Title: PEX12 Peroxisome assembly protein 12 in Homo sapiens

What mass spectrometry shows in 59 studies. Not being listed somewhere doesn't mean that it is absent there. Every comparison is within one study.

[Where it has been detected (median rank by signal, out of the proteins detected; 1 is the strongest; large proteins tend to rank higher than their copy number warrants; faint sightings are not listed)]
- perirhinal cortex — no. 810 of 4900 (1 study)
- interventricular septum — no. 1800 of 5400 (1 study)
- Flp-In 293 cells — no. 2500 of 7700 (1 study)
- hepatocytes — no. 2500 of 5200 (2 studies, 2400 to 2500)
- prostate tumor orthograft (Homo sapiens with Mus musculus) — no. 1900 of 3100 (1 study)
- iPSC-derived astrocytes — no. 2900 of 6800 (2 studies, 2500 to 3300)
- Huh7 cells — no. 3400 of 8300 (2 studies, 2600 to 4200)
- LNCaP AI cells — no. 3100 of 6700 (1 study)
- liver — no. 3100 of 6100 (3 studies, 1200 to 5400)
- HCT116 cells — no. 3700 of 8300 (3 studies, 3400 to 7200)
- HEK293 Flp-In cells — no. 3800 of 8400 (1 study)
- D283 Med cells — no. 4100 of 9600 (1 study)
- intestinal organoid monolayers (Homo sapiens with microbial community) — no. 3400 of 6300 (1 study)
- liver spheroids — no. 3400 of 5900 (1 study)
- Huh7 cells (Homo sapiens with MERS coronavirus) — no. 3800 of 6900 (1 study)
- proximal tubular epithelial cells — no. 3800 of 6400 (1 study)
- anterior lens capsule — no. 3500 of 5500 (1 study)
- DAOY cells — no. 4100 of 7000 (1 study)
- hepatic stellate cells — no. 4000 of 6400 (1 study)
- valve interstitial cells — no. 4400 of 7600 (1 study)
- HAP1 cells — no. 4400 of 7400 (4 studies, 3800 to 5800)
- kidney — no. 4200 of 6400 (1 study)
- HEK293 cells — no. 4700 of 7600 (2 studies, 4400 to 5000)
- CD4+ T cells — no. 4800 of 7700 (1 study)
- Ramos cells — no. 4500 of 6800 (1 study)
- intestinal organoid monolayers — no. 4400 of 6300 (1 study)
- MEL202 R625G-DEG cells — no. 5300 of 7900 (1 study)
- induced pluripotent stem cells — no. 5300 of 7900 (1 study)
- TT cells — no. 5400 of 8100 (1 study)
- prostate cancer cells — no. 5900 of 9600 (1 study)
- SNU-C5 cells — no. 5500 of 8000 (1 study)
- SNU-C5 cells (Homo sapiens with Escherichia coli) — no. 5900 of 9100 (1 study)
- prefrontal cortex — no. 5900 of 8500 (1 study)
- LS180 cells — no. 6700 of 11000 (1 study)
- HEK293T cells — no. 6100 of 9100 (2 studies, 5600 to 6600)
- MCF7 cells — no. 6100 of 8900 (1 study)
- iPSC-derived cardiomyocytes — no. 7300 of 11000 (1 study)
- 1321N1 cells — no. 7600 of 11000 (1 study)

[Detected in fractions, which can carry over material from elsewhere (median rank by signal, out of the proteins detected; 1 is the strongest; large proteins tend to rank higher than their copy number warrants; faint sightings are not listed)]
- foreskin fibroblasts, cytoplasm — no. 1700 of 5900 (1 study)

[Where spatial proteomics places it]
- peroxisome — Flp-In 293 cells, U2OS cells, HEK293 cells

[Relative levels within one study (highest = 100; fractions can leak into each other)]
- T47D cells 100, HCC1419 cells 88, MDA-MB-157 cells 81, CAL-51 cells 70, down to HCC38 cells 49
- hepatocytes 100, hepatic stellate cells 33, Kupffer cells 13, liver sinusoidal endothelial cells 3

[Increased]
- primary B cells isolated from human peripheral blood and cultured; EBV infection (4 days) vs uninfected: 2x (n=3)
- primary B cells isolated from human peripheral blood and cultured; EBV infection (7 days) vs uninfected: 2.1x (n=3)
- primary B cells isolated from human peripheral blood and cultured; EBV infection (14 days) vs uninfected: 2.2x (n=3)
- cultured human cells (FamC set); Torin plus ATR inhibitor vs Torin alone: 1.4x (n=4)
- embryoid bodies differentiated from human H9 embryonic stem cells vs human H9 embryonic stem cells; embryoid body differentiation vs undifferentiated stem cells: 1.4x (n=3)
- human HEK293 cells; FLAG-UPF3A overexpression vs wild type: quantified only in UPF3A overexpression (n=4)
- proliferative early-passage human IMR90 lung fibroblasts; serum starvation (0.01% FBS, 1 day) vs complete medium: 1.7x (n=3)
- proliferative early-passage human IMR90 lung fibroblasts; hydrogen peroxide (2 h, lysed 24 h later) vs untreated: 1.7x (n=3)
- human RC-K8 lymphoma cell clones; ZNF217 knockout vs wild type: 1.5x (n=4)
- human ReNcell neural stem cells differentiated into neurons; day 3 vs day 0 of neuronal induction, 2D culture: 1.8x (n=2)
- human ReNcell neural stem cells differentiated into neurons; day 8 vs day 0 of neuronal induction, 2D culture: 2.5x (n=2)
- human ReNcell neural stem cells differentiated into neurons; day 18 vs day 0 of neuronal induction, 2D culture: 2.7x (n=2)
- human ReNcell neural stem cells differentiated into neurons; day 8 vs day 0 of neuronal induction, 3D culture: 1.5x (n=2)
- human ReNcell neural stem cells differentiated into neurons; day 18 vs day 0 of neuronal induction, 3D culture: 1.9x (n=2)

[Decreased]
- patient-derived GNS166 glioma stem cells cultured as adherent neural stem cell cultures; 5 µM FRB44 vs untreated: 1.8x (n=4)
- patient-derived GNS166 glioma stem cells cultured as adherent neural stem cell cultures; 5 µM FRB56 vs untreated: 1.8x (n=4)
- human HT-29 colorectal adenocarcinoma cells; 25 µM mitragynine (24 h) vs DMSO vehicle: quantified only in vehicle control (n=5)
- human HT-29 colorectal adenocarcinoma cells; 50 µM mitragynine (24 h) vs DMSO vehicle: quantified only in vehicle control (n=5)
- human iPSC-derived cells carrying doxycycline-inducible NGN2, cultured feeder-free; day 7 of neuronal induction vs undifferentiated iPSCs: quantified only in iPSC (n=3)
- human induced pluripotent stem cells 201B7 vs human dermal fibroblasts HDF1388 in culture; iPSC 201B7 vs parental dermal fibroblasts: 2.3x (n=3)
- human U251 glioblastoma cells under continuous temozolomide treatment; temozolomide for 6 days vs untreated: 1.8x (n=5)

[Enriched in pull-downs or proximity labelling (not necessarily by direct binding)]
- APEX2 proximity-labelling streptavidin pull-downs from human U2OS Flp-In T-REx cells expressing mitochondria-anchored FRB-FIS1; APEX2-ULK1-K46I vs APEX2 alone, both tethered to mitochondria: quantified only in ULK1 K46I (n=3)

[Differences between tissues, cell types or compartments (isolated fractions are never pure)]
- Homo sapiens; liver sinusoidal endothelial cells vs hepatocytes: 24x lower (n=3)